**Proton pump-interactor BIP131 (BIP131), Oryza sativa**

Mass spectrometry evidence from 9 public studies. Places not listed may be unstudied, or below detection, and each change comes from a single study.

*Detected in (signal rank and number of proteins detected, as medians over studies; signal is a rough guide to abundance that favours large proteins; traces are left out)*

• seed — #720 of 6000 (1 study)
• shoot (Oryza sativa with Rhizoctonia solani) — #1100 of 4300 (1 study)
• shoot — #1100 of 4300 (1 study)
• cultured cells — #830 of 1900 (1 study)
• leaf — #1800 of 6200 (5 studies, 730 to 3000)
• leaf (Oryza sativa with Magnaporthe oryzae) — #980 of 1600 (1 study)
• anther — #1200 of 2000 (1 study)
• seedling — #2300 of 4200 (1 study)

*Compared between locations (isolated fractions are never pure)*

• seed vs leaf, in Oryza sativa: 3.6× higher (n=3)